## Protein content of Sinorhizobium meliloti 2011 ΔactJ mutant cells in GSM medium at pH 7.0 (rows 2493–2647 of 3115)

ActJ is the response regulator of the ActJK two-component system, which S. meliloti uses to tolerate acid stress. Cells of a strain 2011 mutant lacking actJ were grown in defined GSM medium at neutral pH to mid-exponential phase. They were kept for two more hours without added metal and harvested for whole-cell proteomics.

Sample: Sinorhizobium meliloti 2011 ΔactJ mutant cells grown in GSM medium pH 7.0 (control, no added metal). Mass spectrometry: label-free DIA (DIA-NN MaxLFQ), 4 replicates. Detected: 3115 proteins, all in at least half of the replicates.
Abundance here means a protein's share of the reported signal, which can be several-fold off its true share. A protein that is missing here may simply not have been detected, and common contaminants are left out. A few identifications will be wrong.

| rank | gene | protein id | name | amount (ppm) | found in |
| --- | --- | --- | --- | --- | --- |
| 2493 | SMa5002 | B3KLW3 | PepSY domain-containing protein | 15 | 4/4 |
| 2494 | SMa1747 | Q92YC1 | TonB-dependent siderophore receptor | 15 | 4/4 |
| 2495 | SMc02382 | Q92R72 | DAGKc domain-containing protein | 15 | 4/4 |
| 2496 | SM_b20218 | Q92WW6 | histidine kinase | 15 | 4/4 |
| 2497 | SM_b21341 | Q92V16 | Phytanoyl-CoA dioxygenase | 15 | 4/4 |
| 2498 | SMc04153 | Q92T80 | Aminomethyltransferase | 15 | 4/4 |
| 2499 | SMc01452 | Q92NP9 | Ribbon-helix-helix domain-containing protein | 15 | 4/4 |
| 2500 | hutH | O31197 | Histidine ammonia-lyase | 15 | 4/4 |
| 2501 | SMc00961 | Q92RI0 | Winged helix-turn-helix domain-containing protein | 15 | 4/4 |
| 2502 | SM_b21021 | Q92VV4 | Transcriptional regulator protein | 15 | 4/4 |
| 2503 | SMc00514 | Q92PJ7 | Monooxygenase | 15 | 4/4 |
| 2504 | SM_b21252 | Q92VF0 | Glycosyltransferase protein | 15 | 4/4 |
| 2505 | SMc01136 | Q92KR8 | Hypothetical transmembrane protein | 15 | 4/4 |
| 2506 | puuA | Q92MV2 | Gamma-glutamylputrescine synthetase | 15 | 4/4 |
| 2507 | SM_b20878 | Q92UF9 | MnmC-like methyltransferase domain-containing protein | 15 | 4/4 |
| 2508 | SMc02318 | Q92S17 | YbaK/aminoacyl-tRNA synthetase-associated domain-containing protein | 15 | 4/4 |
| 2509 | SMc00802 | Q92RU5 | Uncharacterized protein | 14 | 4/4 |
| 2510 | SMc01507 | Q92K06 | Blue-light-activated histidine kinase | 14 | 4/4 |
| 2511 | SMc01203 | Q92PY1 | Hypothetical transmembrane protein | 14 | 4/4 |
| 2512 | SMa0599 | Q92ZY5 | Alpha/beta fold hydrolase | 14 | 4/4 |
| 2513 | SMc04004 | Q92M64 | Hypothetical signal peptide protein | 14 | 4/4 |
| 2514 | SM_b21187 | Q92V63 | MerR family transcriptional regulator | 14 | 4/4 |
| 2515 | exoM | P33695 | Succinoglycan biosynthesis protein ExoM | 14 | 3/4 |
| 2516 | gbpR | Q92UE2 | Probable transcriptional regulator, lysR family,possibly activator of the expression of chvE protein | 14 | 4/4 |
| 2517 | SMa0372 | Q930J5 | Transcriptional regulator, LysR family | 14 | 4/4 |
| 2518 | SMa0059 | Q931B7 | Short chain alcohol dehydrogenase-related dehydrogenase | 14 | 4/4 |
| 2519 | SMa1495 | Q92YP9 | Aminotransferase | 14 | 3/4 |
| 2520 | SMc01625 | Q92NG8 | Polyol ABC transporter, ATP-binding component | 14 | 4/4 |
| 2521 | dctB | P13633 | C4-dicarboxylate transport sensor protein DctB | 14 | 4/4 |
| 2522 | SMc03942 | Q92JW6 | Diguanylate cyclase/phosphodiesterase | 14 | 4/4 |
| 2523 | genX | Q92ST7 | Lysyl-tRNA synthetase | 14 | 4/4 |
| 2524 | SMc02579 | Q92TA5 | Cytochrome P450 monooxygenase | 14 | 4/4 |
| 2525 | SM_b20367 | Q92WI6 | Transcriptional regulator protein | 14 | 4/4 |
| 2526 | SMc00478 | Q92PG4 | DUF1254 domain-containing protein | 14 | 4/4 |
| 2527 | smoS | Q92N06 | Probable sorbitol dehydrogenase (L-iditol 2-dehydrogenase) | 14 | 4/4 |
| 2528 | SMc01198 | Q92PX5 | Hypothetical transmembrane protein | 14 | 4/4 |
| 2529 | gst10 | Q92NV7 | Glutathione S-transferase | 14 | 4/4 |
| 2530 | tadA | Q92RQ8 | tRNA-specific adenosine deaminase | 14 | 4/4 |
| 2531 | SMa0169 | Q930V4 | Methyltransferase | 14 | 4/4 |
| 2532 | SMc00838 | Q92KM7 | Hypothetical transmembrane protein | 14 | 4/4 |
| 2533 | ivdH | Q92VK1 | Isovaleryl-CoA dehydrogenase protein | 14 | 4/4 |
| 2534 | SMc00115 | Q92RA9 | VOC domain-containing protein | 14 | 4/4 |
| 2535 | SMa1493 | Q92YQ1 | Transcriptional regulator, LysR family | 14 | 4/4 |
| 2536 | smpB | Q92R54 | SsrA-binding protein | 14 | 4/4 |
| 2537 | SMc04239 | Q92P81 | Uncharacterized protein | 14 | 4/4 |
| 2538 | SMc02830 | Q92T32 | Taurine, valine, isoleucine and leucine ABC transporter, permease component | 14 | 4/4 |
| 2539 | SM_b21202 | Q92V50 | Probable dioxygenase | 14 | 4/4 |
| 2540 | SM_b21303 | Q92VA1 | Hypothetical membrane-anchored protein | 14 | 4/4 |
| 2541 | trmL | Q92PE3 | tRNA (cytidine(34)-2'-O)-methyltransferase | 14 | 4/4 |
| 2542 | SM_b20422 | Q92WD4 | Alcohol dehydrogenase | 14 | 4/4 |
| 2543 | SMc03245 | Q92LG6 | Amidase | 14 | 4/4 |
| 2544 | SMc02893 | Q92SY0 | Probable transcriptional regulator | 14 | 4/4 |
| 2545 | SM_b20991 | Q92UL1 | FAD-dependent urate hydroxylase HpyO/Asp monooxygenase CreE-like FAD/NAD(P)-binding domain-containing protein | 14 | 3/4 |
| 2546 | SMa0237 | Q930R8 | Dehydrogenase | 14 | 4/4 |
| 2547 | flhB | O54243 | Flagellar biosynthetic protein FlhB | 14 | 4/4 |
| 2548 | SMc00968 | Q92RI7 | Quinone oxidoreductase | 14 | 4/4 |
| 2549 | SMc02351 | Q92MN5 | Globin | 13 | 4/4 |
| 2550 | SMc01991 | Q92MT5 | Dicarbonyl/L-xylulose reductase | 13 | 4/4 |
| 2551 | SM_b20824 | Q92VY3 | Glycosyltransferase involved in capsule biosynthesis | 13 | 4/4 |
| 2552 | SM_b20817 | Q92VZ0 | Transcriptional regulator, LacI family protein | 13 | 4/4 |
| 2553 | SM_b20868 | Q92UG9 | histidine kinase | 13 | 4/4 |
| 2554 | SMc01409 | Q92K53 | Uncharacterized protein | 13 | 4/4 |
| 2555 | dctD | P13632 | C4-dicarboxylate transport transcriptional regulatory protein DctD | 13 | 4/4 |
| 2556 | bcoE-bcoF | Q92NF5 | L-carnitine dehydrogenase/betainyl-CoA thioesterase | 13 | 4/4 |
| 2557 | SMa1178 | Q92Z51 | Rubrerythrin diiron-binding domain-containing protein | 13 | 4/4 |
| 2558 | SM_b20814 | Q92VZ3 | Sulfotransferase family protein | 13 | 4/4 |
| 2559 | SM_b21426 | Q92U83 | Sugar nucleotide oxidoreductaseepimerase protein | 13 | 4/4 |
| 2560 | SM_b21438 | Q926B4 | ABC transporter, periplasmic solute-binding protein | 13 | 4/4 |
| 2561 | perM | Q92QW1 | Permease | 13 | 4/4 |
| 2562 | mutT | Q92MJ3 | Mutator protein 7,8-dihydro-8-oxoguanine-triphosphatase | 13 | 4/4 |
| 2563 | pcaQ | Q92TL9 | PcaQ transcriptional activator | 13 | 4/4 |
| 2564 | SM_b20500 | Q92W63 | Aldoketo reductase protein | 13 | 4/4 |
| 2565 | qxtA | Q92S67 | Quinol oxidase subunit I transmembrane protein | 13 | 4/4 |
| 2566 | SMc02026 | Q926C4 | beta-lactamase | 13 | 4/4 |
| 2567 | SMc00516 | Q92PJ9 | VWA domain-containing protein | 13 | 4/4 |
| 2568 | flgI | Q52948 | Flagellar P-ring protein | 13 | 4/4 |
| 2569 | SM_b20626 | Q92TI0 | Transcriptional regulator, AraC family protein | 13 | 4/4 |
| 2570 | SMc02309 | Q92S24 | protein-tyrosine-phosphatase | 13 | 4/4 |
| 2571 | SMa1442 | Q92YS5 | Transcriptional regulator, GntR family | 13 | 4/4 |
| 2572 | SMc02030 | Q92MS0 | Transcription regulator LysR family | 13 | 4/4 |
| 2573 | SMc01660 | Q92ND6 | DUF3426 domain-containing protein | 13 | 4/4 |
| 2574 | SMa2297 | Q92XK7 | SH3b domain-containing protein | 13 | 4/4 |
| 2575 | SM_b21247 | Q92VF5 | PIG-L family deacetylase | 13 | 4/4 |
| 2576 | SMa0160 | Q930W0 | Transcriptional regulator, GntR family | 13 | 4/4 |
| 2577 | SMc01656 | Q92ND9 | Aldehyde dehydrogenase | 13 | 4/4 |
| 2578 | SMc02696 | Q92N64 | MaoC-like domain-containing protein | 13 | 3/4 |
| 2579 | SM_b20754 | Q92TQ4 | Probable transcriptional regulator | 13 | 4/4 |
| 2580 | fliP | P37827 | Flagellar biosynthetic protein FliP | 13 | 4/4 |
| 2581 | SMc00506 | Q92KA8 | Hypothetical transmembrane protein | 13 | 4/4 |
| 2582 | SM_b21500 | Q92U13 | Glycosyltransferase protein | 13 | 4/4 |
| 2583 | ilvD1 | Q92RP0 | Putative dehydratase IlvD1 | 13 | 4/4 |
| 2584 | SMa0246 | Q930R5 | Transcriptional regulator, GntR family | 13 | 4/4 |
| 2585 | SM_b20336 | Q92WL7 | Uncharacterized protein | 12 | 4/4 |
| 2586 | aau3 | Q9R9M8 | Protein aau3 | 12 | 4/4 |
| 2587 | SMc04139 | Q92T67 | Oxidoreductase | 12 | 4/4 |
| 2588 | SMa1706 | Q92YE5 | Uncharacterized protein | 12 | 4/4 |
| 2589 | SMc00973 | Q92RJ2 | Probable hemolysin | 12 | 4/4 |
| 2590 | msrP | Q92QE7 | Protein-methionine-sulfoxide reductase catalytic subunit MsrP | 12 | 4/4 |
| 2591 | SMc01990 | Q92MT6 | Ferredoxin reductase | 12 | 4/4 |
| 2592 | SMc01446 | Q92NQ4 | Uncharacterized protein | 12 | 4/4 |
| 2593 | SMc00499 | Q92PI5 | Hypothetical transmembrane protein | 12 | 4/4 |
| 2594 | SMa0235 | Q930R9 | Dihydroxy-acid dehydratase | 12 | 4/4 |
| 2595 | SM_b20317 | Q92WM9 | ABC sugar transporter, ATP-binding protein | 12 | 4/4 |
| 2596 | SMc04442 | Q92NB4 | Acetyltransferase | 12 | 3/4 |
| 2597 | SMc00548 | Q92PF4 | Conserved hypothetical signal peptide protein | 12 | 4/4 |
| 2598 | SM_b20163 | Q92WZ9 | FIST signal transduction protein | 12 | 4/4 |
| 2599 | SM_b20717 | Q92TS4 | Transcriptional regulator, LacI family protein | 12 | 4/4 |
| 2600 | SMc01184 | Q92PW4 | Hypothetical transmembrane protein | 12 | 4/4 |
| 2601 | SMc00952 | Q92PT6 | DSBA-like thioredoxin domain-containing protein | 12 | 4/4 |
| 2602 | SM_b20989 | Q92UL3 | Stomatin-like protein | 12 | 4/4 |
| 2603 | xerC | Q92LK1 | Tyrosine recombinase XerC | 12 | 4/4 |
| 2604 | SMc02417 | Q92MM0 | Allantoin and other purine derivative ABC transporter, periplasmic solute-binding component | 12 | 4/4 |
| 2605 | SM_b21240 | Q92VG1 | MPA1 family auxiliary surface saccharide export protein | 12 | 4/4 |
| 2606 | SMc04448 | Q92QQ3 | Phospholipase D | 12 | 4/4 |
| 2607 | SM_b20184 | Q92WX8 | ABC transporter ATP-binding protein | 12 | 4/4 |
| 2608 | SM_b21093 | Q92VM7 | Transcriptional regulator, LysR family protein | 12 | 4/4 |
| 2609 | ftsX | Q92JZ4 | Cell division protein | 12 | 4/4 |
| 2610 | SMc01651 | Q92NE4 | Probable transcriptional regulator | 12 | 4/4 |
| 2611 | SMc01765 | Q92KF7 | Hypothetical transmembrane protein | 12 | 4/4 |
| 2612 | mnmG | Q92KW2 | tRNA uridine 5-carboxymethylaminomethyl modification enzyme MnmG | 12 | 4/4 |
| 2613 | SMc01935 | Q92QN1 | ABC transport system, permease | 12 | 4/4 |
| 2614 | afr | Q92KZ3 | 1,5-anhydro-D-fructose reductase | 12 | 4/4 |
| 2615 | SM_b21467 | Q92U49 | Uncharacterized protein | 12 | 4/4 |
| 2616 | mcpU | Q92RJ4 | Probable chemoreceptor (Methyl-accepting chemotaxis) transmembrane protein | 12 | 4/4 |
| 2617 | SMc00331 | Q92KS9 | Hypothetical transmembrane protein | 12 | 4/4 |
| 2618 | SM_b20101 | Q92X61 | Probable oxidoreductase | 12 | 4/4 |
| 2619 | pabB | Q92M56 | Para-aminobenzoate synthase component 1 | 12 | 4/4 |
| 2620 | SM_b21222 | Q92VH8 | Transcriptional regulator | 12 | 4/4 |
| 2621 | ruvA | Q92M91 | Holliday junction branch migration complex subunit RuvA | 12 | 4/4 |
| 2622 | SMc02326 | Q92KN8 | DUF4145 domain-containing protein | 12 | 4/4 |
| 2623 | SMc00736 | Q92MI0 | DNA-3-methyladenine glycosidase II | 12 | 4/4 |
| 2624 | SMa1987 | Q92XZ9 | Transcriptional regulator, LysR family | 12 | 4/4 |
| 2625 | SMc00367 | Q92SS8 | Nuclear transport factor 2 family protein | 12 | 4/4 |
| 2626 | SM_b21209 | Q92V42 | histidine kinase | 12 | 4/4 |
| 2627 | SMa0025 | Q931D2 | Transglutaminase-like domain-containing protein | 12 | 4/4 |
| 2628 | SMa1456 | Q92YR8 | Antitoxin Xre/MbcA/ParS-like toxin-binding domain-containing protein | 12 | 4/4 |
| 2629 | SMc03165 | Q92LW7 | Transcription regulator LacI family | 12 | 4/4 |
| 2630 | SMc02826 | Q92T35 | HTH marR-type domain-containing protein | 12 | 4/4 |
| 2631 | SM_b20295 | Q92WP4 | ABC transporter | 12 | 4/4 |
| 2632 | flgF | O54248 | Flagellar basal-body rod protein FlgF | 11 | 4/4 |
| 2633 | SM_b21550 | Q92UU6 | Sulphur transport domain-containing protein | 11 | 4/4 |
| 2634 | SMc00087 | Q92RE4 | Probable metallo-beta-lactamase | 11 | 4/4 |
| 2635 | SMc03970 | Q92JY0 | Zn-dependent hydrolase | 11 | 4/4 |
| 2636 | SM_b20410 | Q92WE4 | ABC transporter, periplasmic solute-binding protein | 11 | 4/4 |
| 2637 | SM_b21156 | Q92V87 | SnoaL-like domain-containing protein | 11 | 4/4 |
| 2638 | SM_b21506 | Q92U07 | Probable exopolysaccharide transport protein | 11 | 4/4 |
| 2639 | SMa0065 | Q931B2 | Transcriptional regulator, GntR family | 11 | 4/4 |
| 2640 | SMa0520 | Q930C4 | Transcriptional regulator, RpiR family | 11 | 4/4 |
| 2641 | SMc02247 | Q92S75 | Conserved hypothetical signal peptide protein | 11 | 4/4 |
| 2642 | SM_b21272 | Q92VD1 | LacI family transcritional regulator protein | 11 | 4/4 |
| 2643 | SMa2365 | Q92XH3 | ABC transporter, ATP-binding protein | 11 | 4/4 |
| 2644 | SMc01011 | Q92QA9 | Carboxypeptidase regulatory-like domain-containing protein | 11 | 4/4 |
| 2645 | SMc00965 | Q92RI4 | Acyl-CoA synthase | 11 | 4/4 |
| 2646 | SMa2008 | Q92XY9 | Transcriptional regulator, TetR family | 11 | 2/4 |
| 2647 | clpP1 | P58277 | ATP-dependent Clp protease proteolytic subunit 1 | 11 | 4/4 |